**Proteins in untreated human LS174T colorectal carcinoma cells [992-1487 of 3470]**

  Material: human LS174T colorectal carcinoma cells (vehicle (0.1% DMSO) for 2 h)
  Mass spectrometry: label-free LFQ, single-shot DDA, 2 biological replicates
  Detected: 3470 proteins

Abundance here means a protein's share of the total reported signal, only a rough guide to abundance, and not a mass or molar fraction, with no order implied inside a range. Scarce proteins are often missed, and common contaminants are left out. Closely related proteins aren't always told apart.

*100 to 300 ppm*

| Gene | Description |
| --- | --- |
| ABHD14B | Putative protein-lysine deacylase ABHD14B |
| ACAA1 | 3-ketoacyl-CoA thiolase, peroxisomal |
| ACSL1 | Long-chain-fatty-acid--CoA ligase 1 |
| ACY1 | Aminoacylase-1 |
| ADI1 | Acireductone dioxygenase |
| ADSS2 | Adenylosuccinate synthetase isozyme 2 |
| AFG3L2 | Mitochondrial inner membrane m-AAA protease component AFG3L2 |
| AHCYL1 | S-adenosylhomocysteine hydrolase-like protein 1 |
| AIMP2 | Aminoacyl tRNA synthase complex-interacting multifunctional protein 2 |
| AKR1A1 | Aldo-keto reductase family 1 member A1 |
| AKR1B10 | Aldo-keto reductase family 1 member B10 |
| AKR1C1 | Aldo-keto reductase family 1 member C1 |
| ANP32E | Acidic leucine-rich nuclear phosphoprotein 32 family member E |
| AP1G1 | AP-1 complex subunit gamma-1 |
| AP2A1 | AP-2 complex subunit alpha-1 |
| AP2M1 | AP-2 complex subunit mu |
| ATOX1 | Copper transport protein ATOX1 |
| ATP1B3 | Sodium/potassium-transporting ATPase subunit beta-3 |
| ATP6V1B2 | V-type proton ATPase subunit B, brain isoform |
| BAG2 | BAG family molecular chaperone regulator 2 |
| BCKDHA | 2-oxoisovalerate dehydrogenase subunit alpha, mitochondrial |
| BOLA2 | BolA-like protein 2 |
| CARS1 | Cysteine--tRNA ligase, cytoplasmic |
| CCDC6 | Coiled-coil domain-containing protein 6 |
| CD9 | CD9 antigen |
| CDC5L | Cell division cycle 5-like protein |
| CHERP | Calcium homeostasis endoplasmic reticulum protein |
| CHMP4B | Charged multivesicular body protein 4b |
| CIRBP | Cold-inducible RNA-binding protein |
| CLINT1 | Clathrin interactor 1 |
| COPE | Coatomer subunit epsilon |
| COPS2 | COP9 signalosome complex subunit 2 |
| COPS4 | COP9 signalosome complex subunit 4 |
| CORO7 | Coronin-7 |
| COX6C | Cytochrome c oxidase subunit 6C |
| CPNE1 | Copine-1 |
| CPSF6 | Cleavage and polyadenylation specificity factor subunit 6 |
| CSNK2B | Casein kinase II subunit beta |
| CSTF1 | Cleavage stimulation factor subunit 1 |
| CYB5B | Cytochrome b5 type B |
| CYCS | Cytochrome c |
| CYFIP1 | Cytoplasmic FMR1-interacting protein 1 |
| DBI | Acyl-CoA-binding protein |
| DBNL | Drebrin-like protein |
| DDOST | Dolichyl-diphosphooligosaccharide--protein glycosyltransferase 48 kDa subunit |
| DDX18 | ATP-dependent RNA helicase DDX18 |
| DDX23 | Probable ATP-dependent RNA helicase DDX23 |
| DDX42 | ATP-dependent RNA helicase DDX42 |
| DDX47 | Probable ATP-dependent RNA helicase DDX47 |
| DDX49 | Probable ATP-dependent RNA helicase DDX49 |
| DHX30 | ATP-dependent RNA helicase DHX30 |
| DIAPH1 | Protein diaphanous homolog 1 |
| DNAJB1 | DnaJ homolog subfamily B member 1 |
| DNAJB11 | DnaJ homolog subfamily B member 11 |
| DNAJC8 | DnaJ homolog subfamily C member 8 |
| DNM1L | Dynamin-1-like protein |
| DNMT1 | DNA (cytosine-5)-methyltransferase 1 |
| DRG1 | Developmentally-regulated GTP-binding protein 1 |
| DTYMK | Thymidylate kinase |
| DYNC1I2 | Cytoplasmic dynein 1 intermediate chain 2 |
| DYNLL1 | Dynein light chain 1, cytoplasmic |
| EBNA1BP2 | Probable rRNA-processing protein EBP2 |
| EDC4 | Enhancer of mRNA-decapping protein 4 |
| EDF1 | Endothelial differentiation-related factor 1 |
| EEA1 | Early endosome antigen 1 |
| EFHD2 | EF-hand domain-containing protein D2 |
| EHD1 | EH domain-containing protein 1 |
| ELOB | Elongin-B |
| EPHA2 | Ephrin type-A receptor 2 |
| ERO1A | ERO1-like protein alpha |
| FAM98B | Protein FAM98B |
| FARSA | Phenylalanine--tRNA ligase alpha subunit |
| FDFT1 | Squalene synthase |
| GAGE6/GAGE5 | G antigen 6 |
| GGCT | Gamma-glutamylcyclotransferase |
| GGH | Gamma-glutamyl hydrolase |
| GNAI3 | Guanine nucleotide-binding protein G(i) subunit alpha-3 |
| GNL3 | Guanine nucleotide-binding protein-like 3 |
| GRN | Progranulin |
| GSN | Gelsolin |
| GTF2F2 | General transcription factor IIF subunit 2 |
| HK1 | Hexokinase-1 |
| HSDL2 | Hydroxysteroid dehydrogenase-like protein 2 |
| IDI1 | Isopentenyl-diphosphate Delta-isomerase 1 |
| IPO9 | Importin-9 |
| IVD | Isovaleryl-CoA dehydrogenase, mitochondrial |
| KLC1 | Kinesin light chain 1 |
| LACTB2 | Endoribonuclease LACTB2 |
| LANCL1 | Glutathione S-transferase LANCL1 |
| LIG1 | DNA ligase 1 |
| MAT2B | Methionine adenosyltransferase 2 subunit beta |
| MRPL15 | Large ribosomal subunit protein uL15m |
| MTHFD2 | Bifunctional methylenetetrahydrofolate dehydrogenase/cyclohydrolase, mitochondrial |
| MYDGF | Myeloid-derived growth factor |
| MYOF | Myoferlin |
| NAA10 | N-alpha-acetyltransferase 10 |
| NDUFA8 | NADH dehydrogenase [ubiquinone] 1 alpha subcomplex subunit 8 |
| NIT2 | Omega-amidase NIT2 |
| NPLOC4 | Nuclear protein localization protein 4 homolog |
| NSF | Vesicle-fusing ATPase |
| NUFIP2 | FMR1-interacting protein NUFIP2 |
| NUP205 | Nuclear pore complex protein Nup205 |
| NUP98 | Nuclear pore complex protein Nup98-Nup96 |
| PACSIN2 | Protein kinase C and casein kinase substrate in neurons protein 2 |
| PAFAH1B2 | Platelet-activating factor acetylhydrolase IB subunit alpha2 |
| PBK | Lymphokine-activated killer T-cell-originated protein kinase |
| PCYT2 | Ethanolamine-phosphate cytidylyltransferase |
| PDAP1 | 28 kDa heat- and acid-stable phosphoprotein |
| PDCD6 | Programmed cell death protein 6 |
| PDXDC1 | Pyridoxal-dependent decarboxylase domain-containing protein 1 |
| PEPD | Xaa-Pro dipeptidase |
| PES1 | Pescadillo homolog |
| PFDN2 | Prefoldin subunit 2 |
| PFN2 | Profilin-2 |
| PGLS | 6-phosphogluconolactonase |
| PGM1 | Phosphoglucomutase-1 |
| PHF5A | PHD finger-like domain-containing protein 5A |
| PIN1 | Peptidyl-prolyl cis-trans isomerase NIMA-interacting 1 |
| PITPNB | Phosphatidylinositol transfer protein beta isoform |
| PLIN3 | Perilipin-3 |
| PMM2 | Phosphomannomutase 2 |
| PNN | Pinin |
| POLR2B | DNA-directed RNA polymerase II subunit RPB2 |
| PPP1CB | Serine/threonine-protein phosphatase PP1-beta catalytic subunit |
| PPP1CC | Serine/threonine-protein phosphatase PP1-gamma catalytic subunit |
| PPP1R1B | Protein phosphatase 1 regulatory subunit 1B |
| PRPF6 | Pre-mRNA-processing factor 6 |
| PRRC2C | Protein PRRC2C |
| PSIP1 | PC4 and SFRS1-interacting protein |
| PSMD5 | 26S proteasome non-ATPase regulatory subunit 5 |
| PTBP3 | Polypyrimidine tract-binding protein 3 |
| PYM1 | Partner of Y14 and mago |
| RAB14 | Ras-related protein Rab-14 |
| RBM12 | RNA-binding protein 12 |
| RECQL | ATP-dependent DNA helicase Q1 |
| RHOG | Rho-related GTP-binding protein RhoG |
| ROCK2 | Rho-associated protein kinase 2 |
| RRP12 | RRP12-like protein |
| SART3 | Spliceosome associated factor 3, U4/U6 recycling protein |
| SCFD1 | Sec1 family domain-containing protein 1 |
| SDHB | Succinate dehydrogenase [ubiquinone] iron-sulfur subunit, mitochondrial |
| SEC16A | Protein transport protein Sec16A |
| SEC22B | Vesicle-trafficking protein SEC22b |
| SEC23A | Protein transport protein Sec23A |
| SEC23B | Protein transport protein Sec23B |
| SF3B5 | Splicing factor 3B subunit 5 |
| SGTA | Small glutamine-rich tetratricopeptide repeat-containing protein alpha |
| SHTN1 | Shootin-1 |
| SLC16A1 | Monocarboxylate transporter 1 |
| SMARCC1 | SWI/SNF complex subunit SMARCC1 |
| SMU1 | WD40 repeat-containing protein SMU1 |
| SPR | Sepiapterin reductase |
| SRP14 | Signal recognition particle 14 kDa protein |
| SRP68 | Signal recognition particle subunit SRP68 |
| SRP72 | Signal recognition particle subunit SRP72 |
| SRSF11 | Serine/arginine-rich splicing factor 11 |
| SRSF5 | Serine/arginine-rich splicing factor 5 |
| STAU1 | Double-stranded RNA-binding protein Staufen homolog 1 |
| STOML2 | Stomatin-like protein 2, mitochondrial |
| STUB1 | E3 ubiquitin-protein ligase CHIP |
| SUMO1/SUMO1P1 | Small ubiquitin-related modifier 1 |
| TAF15 | TATA-binding protein-associated factor 2N |
| TBL1XR1 | F-box-like/WD repeat-containing protein TBL1XR1 |
| TBL3 | Transducin beta-like protein 3 |
| TCEA1 | Transcription elongation factor A protein 1 |
| TCERG1 | Transcription elongation regulator 1 |
| TFG | Protein TFG |
| TJP1 | Tight junction protein 1 |
| TMOD3 | Tropomodulin-3 |
| TMX1 | Thioredoxin-related transmembrane protein 1 |
| TNKS1BP1 | 182 kDa tankyrase-1-binding protein |
| TOMM34 | Mitochondrial import receptor subunit TOM34 |
| TOP1 | DNA topoisomerase 1 |
| TPM2 | Tropomyosin beta chain |
| TPP2 | Tripeptidyl-peptidase 2 |
| TSN | Translin |
| UBQLN1 | Ubiquilin-1 |
| UBTF | Nucleolar transcription factor 1 |
| UCHL3 | Ubiquitin carboxyl-terminal hydrolase isozyme L3 |
| UFD1 | Ubiquitin recognition factor in ER-associated degradation protein 1 |
| UGGT1 | UDP-glucose:glycoprotein glucosyltransferase 1 |
| VAPA | Vesicle-associated membrane protein-associated protein A |
| VPS29 | Vacuolar protein sorting-associated protein 29 |
| VTA1 | Vacuolar protein sorting-associated protein VTA1 homolog |
| WDR12 | Ribosome biogenesis protein WDR12 |
| WDR43 | WD repeat-containing protein 43 |
| WDR77 | Methylosome protein WDR77 |
| ZNF207 | BUB3-interacting and GLEBS motif-containing protein ZNF207 |

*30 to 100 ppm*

| Gene | Protein |
| --- | --- |
| AAMP | Angio-associated migratory cell protein |
| ABCF1 | ATP-binding cassette sub-family F member 1 |
| ABCF2 | ATP-binding cassette sub-family F member 2 |
| ABHD11 | sn-1-specific diacylglycerol lipase ABHD11 |
| ACADM | Medium-chain specific acyl-CoA dehydrogenase, mitochondrial |
| ACBD3 | Golgi resident protein GCP60 |
| ACOT13 | Acyl-coenzyme A thioesterase 13 |
| ACSL3 | Fatty acid CoA ligase Acsl3 |
| ACSL4 | Long-chain-fatty-acid--CoA ligase 4 |
| ACTL6A | Actin-like protein 6A |
| ADK | Adenosine kinase |
| ADRM1 | Proteasomal ubiquitin receptor ADRM1 |
| ADSL | Adenylosuccinate lyase |
| AIP | AH receptor-interacting protein |
| AK3 | GTP:AMP phosphotransferase AK3, mitochondrial |
| AKAP8 | A-kinase anchor protein 8 |
| AKR7A2 | Aflatoxin B1 aldehyde reductase member 2 |
| ALDOC | Fructose-bisphosphate aldolase C |
| ANO2 | Anoctamin-2 |
| AP1B1 | AP-1 complex subunit beta-1 |
| AP1M2 | AP-1 complex subunit mu-2 |
| AP3B1 | AP-3 complex subunit beta-1 |
| ARF6 | ADP-ribosylation factor 6 |
| ARFIP1 | Arfaptin-1 |
| ARHGAP1 | Rho GTPase-activating protein 1 |
| ARHGEF1 | Rho guanine nucleotide exchange factor 1 |
| ARPC1A | Actin-related protein 2/3 complex subunit 1A |
| ATL3 | Atlastin-3 |
| ATP2B1 | Plasma membrane calcium-transporting ATPase 1 |
| ATP5MG | ATP synthase F(0) complex subunit g, mitochondrial |
| ATXN10 | Ataxin-10 |
| BCAT2 | Branched-chain-amino-acid aminotransferase, mitochondrial |
| BCCIP | BRCA2 and CDKN1A-interacting protein |
| BOP1 | Ribosome biogenesis protein BOP1 |
| BYSL | Bystin |
| CARHSP1 | Calcium-regulated heat-stable protein 1 |
| CASK | Peripheral plasma membrane protein CASK |
| CBFB | Core-binding factor subunit beta |
| CCAR1 | Cell division cycle and apoptosis regulator protein 1 |
| CCDC124 | Coiled-coil domain-containing protein 124 |
| CCDC47 | PAT complex subunit CCDC47 |
| CD2AP | CD2-associated protein |
| CD81 | CD81 antigen |
| CEBPZ | CCAAT/enhancer-binding protein zeta |
| CELF1 | CUGBP Elav-like family member 1 |
| CHCHD2/CHCHD2P9 | Coiled-coil-helix-coiled-coil-helix domain-containing protein 2 |
| CHMP2B | Charged multivesicular body protein 2b |
| CIAO1 | Probable cytosolic iron-sulfur protein assembly protein CIAO1 |
| CLPP | ATP-dependent Clp protease proteolytic subunit, mitochondrial |
| CLPX | ATP-dependent clpX-like chaperone, mitochondrial |
| CLTB | Clathrin light chain B |
| CMAS | N-acylneuraminate cytidylyltransferase |
| CNOT1 | CCR4-NOT transcription complex subunit 1 |
| COA6 | Cytochrome c oxidase assembly factor 6 homolog |
| COPG2 | Coatomer subunit gamma-2 |
| COPS3 | COP9 signalosome complex subunit 3 |
| COPS6 | COP9 signalosome complex subunit 6 |
| COPZ1 | Coatomer subunit zeta-1 |
| COTL1 | Coactosin-like protein |
| CPT1A | Carnitine O-palmitoyltransferase 1, liver isoform |
| CPT2 | Carnitine O-palmitoyltransferase 2, mitochondrial |
| CSK | Tyrosine-protein kinase CSK |
| CSNK2A2 | Casein kinase II subunit alpha' |
| CTBP1 | C-terminal-binding protein 1 |
| CTBP2 | C-terminal-binding protein 2 |
| CTH | Cystathionine gamma-lyase |
| CYC1 | Cytochrome c1, heme protein, mitochondrial |
| CYRIB | CYFIP-related Rac1 interactor B |
| DCPS | m7GpppX diphosphatase |
| DENR | Density-regulated protein |
| DNAJC2 | DnaJ homolog subfamily C member 2 |
| DNAJC9 | DnaJ homolog subfamily C member 9 |
| DNPEP | Aspartyl aminopeptidase |
| DYNC1LI1 | Cytoplasmic dynein 1 light intermediate chain 1 |
| DYNLRB1/DYNLRB2 | Dynein light chain roadblock-type 1 |
| EEF1E1 | Eukaryotic translation elongation factor 1 epsilon-1 |
| EMG1 | Ribosomal RNA small subunit methyltransferase NEP1 |
| ENAH | Protein enabled homolog |
| EPS8L2 | Epidermal growth factor receptor kinase substrate 8-like protein 2 |
| ESYT1 | Extended synaptotagmin-1 |
| FAM136A | Protein FAM136A |
| FECH | Ferrochelatase, mitochondrial |
| FHL2 | Four and a half LIM domains protein 2 |
| FLII | Protein flightless-1 homolog |
| FTH1 | Ferritin heavy chain |
| FTSJ3 | pre-rRNA 2'-O-ribose RNA methyltransferase FTSJ3 |
| GAK | Cyclin-G-associated kinase |
| GALE | UDP-glucose 4-epimerase |
| GALM | Galactose mutarotase |
| GAPVD1 | GTPase-activating protein and VPS9 domain-containing protein 1 |
| GAR1 | H/ACA ribonucleoprotein complex subunit 1 |
| GATAD2A | Transcriptional repressor p66-alpha |
| GCLC | Glutamate--cysteine ligase catalytic subunit |
| GET3 | ATPase GET3 |
| GFM1 | Elongation factor G, mitochondrial |
| GFUS | GDP-L-fucose synthase |
| GLS | Glutaminase kidney isoform, mitochondrial |
| GMFB | Glia maturation factor beta |
| GMPPB | Mannose-1-phosphate guanylyltransferase catalytic subunit beta |
| GNAI2 | Guanine nucleotide-binding protein G(i) subunit alpha-2 |
| GNAS | Guanine nucleotide-binding protein G(s) subunit alpha isoforms short |
| GORASP2 | Golgi reassembly-stacking protein 2 |
| GPS1 | COP9 signalosome complex subunit 1 |
| GPT2 | Alanine aminotransferase 2 |
| GRWD1 | Glutamate-rich WD repeat-containing protein 1 |
| GTPBP4 | GTP-binding protein 4 |
| H1-5 | Histone H1.5 |
| H2AC6/H2AC25/H2AC4/… | Histone H2A type 1-C |
| HDAC1 | Histone deacetylase 1 |
| HEATR1 | HEAT repeat-containing protein 1 |
| HEBP1 | Heme-binding protein 1 |
| HINT2 | Adenosine 5'-monophosphoramidase HINT2 |
| HMBS | Porphobilinogen deaminase |
| HMGN1 | Non-histone chromosomal protein HMG-14 |
| HMGN5 | High mobility group nucleosome-binding domain-containing protein 5 |
| HSPB1 | Heat shock protein beta-1 |
| HSPBP1 | Hsp70-binding protein 1 |
| HTATSF1 | 17S U2 SnRNP complex component HTATSF1 |
| IDH3A | Isocitrate dehydrogenase [NAD] subunit alpha, mitochondrial |
| IDH3B | Isocitrate dehydrogenase [NAD] subunit beta, mitochondrial |
| IGF2BP2 | Insulin-like growth factor 2 mRNA-binding protein 2 |
| IGF2BP3 | Insulin-like growth factor 2 mRNA-binding protein 3 |
| IMPDH1 | Inosine-5'-monophosphate dehydrogenase 1 |
| INF2 | Inverted formin-2 |
| IPO7 | Importin-7 |
| IRGQ | Immunity-related GTPase family Q protein |
| ISG15 | Ubiquitin-like protein ISG15 |
| KDM1A | Lysine-specific histone demethylase 1A |
| LAMP1 | Lysosome-associated membrane glycoprotein 1 |
| LARP1 | La-related protein 1 |
| LIN7C/LIN7A | Protein lin-7 homolog C |
| LMAN1 | Protein ERGIC-53 |
| LMAN2 | Vesicular integral-membrane protein VIP36 |
| LSM2 | U6 snRNA-associated Sm-like protein LSm2 |
| LSM3 | U6 snRNA-associated Sm-like protein LSm3 |
| LSM4 | U6 snRNA-associated Sm-like protein LSm4 |
| LSM6 | U6 snRNA-associated Sm-like protein LSm6 |
| LUC7L3 | Luc7-like protein 3 |
| LYAR | Cell growth-regulating nucleolar protein |
| LYPLA1 | Acyl-protein thioesterase 1 |
| LYPLA2 | Acyl-protein thioesterase 2 |
| MBNL1 | Muscleblind-like protein 1 |
| MCTS1 | Malignant T-cell-amplified sequence 1 |
| MGST1 | Microsomal glutathione S-transferase 1 |
| MIX23 | Protein MIX23 |
| MRI1 | Methylthioribose-1-phosphate isomerase |
| MRPL3 | Large ribosomal subunit protein uL3m |
| MRPL37 | Large ribosomal subunit protein mL37 |
| MRPS22 | Small ribosomal subunit protein mS22 |
| MRPS7 | Small ribosomal subunit protein uS7m |
| MRPS9 | Small ribosomal subunit protein uS9m |
| MSH2 | DNA mismatch repair protein Msh2 |
| MSH6 | DNA mismatch repair protein Msh6 |
| MYCBP | c-Myc-binding protein |
| MYG1 | MYG1 exonuclease |
| MYO18A | Unconventional myosin-XVIIIa |
| NAA50 | N-alpha-acetyltransferase 50 |
| NAE1 | NEDD8-activating enzyme E1 regulatory subunit |
| NCBP1 | Nuclear cap-binding protein subunit 1 |
| NCKAP1 | Nck-associated protein 1 |
| NDUFA4 | Cytochrome c oxidase subunit NDUFA4 |
| NDUFB10 | NADH dehydrogenase [ubiquinone] 1 beta subcomplex subunit 10 |
| NHP2 | H/ACA ribonucleoprotein complex subunit 2 |
| NIPSNAP1 | Protein NipSnap homolog 1 |
| NIPSNAP2 | Protein NipSnap homolog 2 |
| NOC2L | Nucleolar complex protein 2 homolog |
| NOL6 | Nucleolar protein 6 |
| NOMO2/NOMO3 | BOS complex subunit NOMO2 |
| NOP16 | Nucleolar protein 16 |
| NPC2 | NPC intracellular cholesterol transporter 2 |
| NT5DC1 | 5'-nucleotidase domain-containing protein 1 |
| NUBP2 | Cytosolic Fe-S cluster assembly factor NUBP2 |
| NUCB1 | Nucleobindin-1 |
| NUP133 | Nuclear pore complex protein Nup133 |
| NUP37 | Nucleoporin Nup37 |
| NUP50 | Nuclear pore complex protein Nup50 |
| NUP62 | Nuclear pore glycoprotein p62 |
| PAWR | PRKC apoptosis WT1 regulator protein |
| PDCD11 | Protein RRP5 homolog |
| PDE12 | 2',5'-phosphodiesterase 12 |
| PDHX | Pyruvate dehydrogenase protein X component, mitochondrial |
| PFDN1 | Prefoldin subunit 1 |
| PFDN5 | Prefoldin subunit 5 |
| PFDN6 | Prefoldin subunit 6 |
| PFKFB2 | 6-phosphofructo-2-kinase/fructose-2,6-bisphosphatase 2 |
| PGP | Glycerol-3-phosphate phosphatase |
| PHF6 | PHD finger protein 6 |
| PHPT1 | 14 kDa phosphohistidine phosphatase |
| PITRM1 | Presequence protease, mitochondrial |
| PLAA | Phospholipase A-2-activating protein |
| PLPBP | Pyridoxal phosphate homeostasis protein |
| PLRG1 | Pleiotropic regulator 1 |
| PNPO | Pyridoxine-5'-phosphate oxidase |
| POLDIP2 | Polymerase delta-interacting protein 2 |
| POLR1C | DNA-directed RNA polymerases I and III subunit RPAC1 |
| POLR2A | DNA-directed RNA polymerase II subunit RPB1 |
| POP1 | Ribonucleases P/MRP protein subunit POP1 |
| POR | NADPH--cytochrome P450 reductase |
| PPAT | Amidophosphoribosyltransferase |
| PPIH | Peptidyl-prolyl cis-trans isomerase H |
| PPIL1 | Peptidyl-prolyl cis-trans isomerase-like 1 |
| PPP1R12A | Protein phosphatase 1 regulatory subunit 12A |
| PPP1R7 | Protein phosphatase 1 regulatory subunit 7 |
| PPP2R1B | Serine/threonine-protein phosphatase 2A 65 kDa regulatory subunit A beta isoform |
| PPP2R2A | Serine/threonine-protein phosphatase 2A 55 kDa regulatory subunit B alpha isoform |
| PPP4R2 | Serine/threonine-protein phosphatase 4 regulatory subunit 2 |
| PPP5C | Serine/threonine-protein phosphatase 5 |
| PPP6R3 | Serine/threonine-protein phosphatase 6 regulatory subunit 3 |
| PQBP1 | Polyglutamine-binding protein 1 |
| PRPF4 | U4/U6 small nuclear ribonucleoprotein Prp4 |
| PRPF40A | Pre-mRNA-processing factor 40 homolog A |
| PSMB8 | Proteasome subunit beta type-8 |
| PSMD10 | 26S proteasome non-ATPase regulatory subunit 10 |
| PSMD9 | 26S proteasome non-ATPase regulatory subunit 9 |
| PSMG2 | Proteasome assembly chaperone 2 |
| PTCD3 | Small ribosomal subunit protein mS39 |
| PTPN11 | Tyrosine-protein phosphatase non-receptor type 11 |
| PUS7 | Pseudouridylate synthase 7 homolog |
| PYCR3 | Pyrroline-5-carboxylate reductase 3 |
| QDPR | Dihydropteridine reductase |
| RANBP3 | Ran-binding protein 3 |
| RAP1GDS1 | Rap1 GTPase-GDP dissociation stimulator 1 |
| RBM22 | Pre-mRNA-splicing factor RBM22 |
| RIF1 | Telomere-associated protein RIF1 |
| RNF40 | E3 ubiquitin-protein ligase BRE1B |
| RNPS1 | RNA-binding protein with serine-rich domain 1 |
| RPA2 | Replication protein A 32 kDa subunit |
| RPS6KA3 | Ribosomal protein S6 kinase alpha-3 |
| RRP1B | Ribosomal RNA processing protein 1 homolog B |
| RTN3 | Reticulon-3 |
| S100A13 | Protein S100-A13 |
| SAE1 | SUMO-activating enzyme subunit 1 |
| SAR1A | Small COPII coat GTPase SAR1A |
| SARS2 | Serine--tRNA ligase, mitochondrial |
| SART1 | U4/U6.U5 tri-snRNP-associated protein 1 |
| SBDS | Ribosome maturation protein SBDS |
| SCRN1 | Secernin-1 |
| SDF2L1 | Stromal cell-derived factor 2-like protein 1 |
| SEC23IP | SEC23-interacting protein |
| SEC24C | Protein transport protein Sec24C |
| SF3B4 | Splicing factor 3B subunit 4 |
| SF3B6 | Splicing factor 3B subunit 6 |
| SH3BGRL | Adapter SH3BGRL |
| SH3BGRL3 | SH3 domain-binding glutamic acid-rich-like protein 3 |
| SH3GL1 | Endophilin-A2 |
| SLK | STE20-like serine/threonine-protein kinase |
| SMCHD1 | Structural maintenance of chromosomes flexible hinge domain-containing protein 1 |
| SMS | Spermine synthase |
| SNAP29 | Synaptosomal-associated protein 29 |
| SNRPA | U1 small nuclear ribonucleoprotein A |
| SNX1 | Sorting nexin-1 |
| SNX2 | Sorting nexin-2 |
| SNX3 | Sorting nexin-3 |
| SON | Protein SON |
| SRM | Spermidine synthase |
| SRRM1 | Serine/arginine repetitive matrix protein 1 |
| SRSF10 | Serine/arginine-rich splicing factor 10 |
| SSBP1 | Single-stranded DNA-binding protein, mitochondrial |
| SSR4 | Translocon-associated protein subunit delta |
| STAT3 | Signal transducer and activator of transcription 3 |
| STK26 | Serine/threonine-protein kinase 26 |
| STK39 | STE20/SPS1-related proline-alanine-rich protein kinase |
| SUPT5H | Transcription elongation factor SPT5 |
| SUPT6H | Transcription elongation factor SPT6 |
| TBRG4 | FAST kinase domain-containing protein 4 |
| TCOF1 | Treacle protein |
| TFAM | Transcription factor A, mitochondrial |
| TIAL1 | Nucleolysin TIAR |
| TICAM2/TMED7 | TIR domain-containing adapter molecule 2 |
| TJP2 | Tight junction protein 2 |
| TKFC | Triokinase/FMN cyclase |
| TM9SF2 | Transmembrane 9 superfamily member 2 |
| TM9SF3 | Transmembrane 9 superfamily member 3 |
| TMED2 | Transmembrane emp24 domain-containing protein 2 |
| TOP2A | DNA topoisomerase 2-alpha |
| TPMT | Thiopurine S-methyltransferase |
| TRMT10C | tRNA methyltransferase 10 homolog C |
| TST | Thiosulfate sulfurtransferase |
| TTC1 | Tetratricopeptide repeat protein 1 |
| TTN | Titin |
| TUBG1/TUBG2 | Tubulin gamma-1 chain |
| TWF2 | Twinfilin-2 |
| UBA2 | SUMO-activating enzyme subunit 2 |
| UBAP2 | Ubiquitin-associated protein 2 |
| UBE2O | (E3-independent) E2 ubiquitin-conjugating enzyme |
| UBE2T | Ubiquitin-conjugating enzyme E2 T |
| UHRF1 | E3 ubiquitin-protein ligase UHRF1 |
| UMPS | Uridine 5'-monophosphate synthase |
| UNC45A | Protein unc-45 homolog A |
| UQCRB | Cytochrome b-c1 complex subunit 7 |
| UQCRFS1/UQCRFS1P1 | Cytochrome b-c1 complex subunit Rieske, mitochondrial |
| UQCRH | Cytochrome b-c1 complex subunit 6, mitochondrial |
| USP10 | Ubiquitin carboxyl-terminal hydrolase 10 |
| VAMP8 | Vesicle-associated membrane protein 8 |
| VAT1 | Synaptic vesicle membrane protein VAT-1 homolog |
| VBP1 | Prefoldin subunit 3 |
| VPS26A | Vacuolar protein sorting-associated protein 26A |
| VPS4B | Vacuolar protein sorting-associated protein 4B |
| VRK1 | Serine/threonine-protein kinase VRK1 |
| WBP11 | WW domain-binding protein 11 |
| WDR36 | WD repeat-containing protein 36 |
| WDR5 | WD repeat-containing protein 5 |
| XPO7 | Exportin-7 |
| YTHDF2 | YTH domain-containing family protein 2 |
| ZC3H15 | Zinc finger CCCH domain-containing protein 15 |
| ZC3HAV1 | Zinc finger CCCH-type antiviral protein 1 |
| ZFR | Zinc finger RNA-binding protein |
| ZNF326 | DBIRD complex subunit ZNF326 |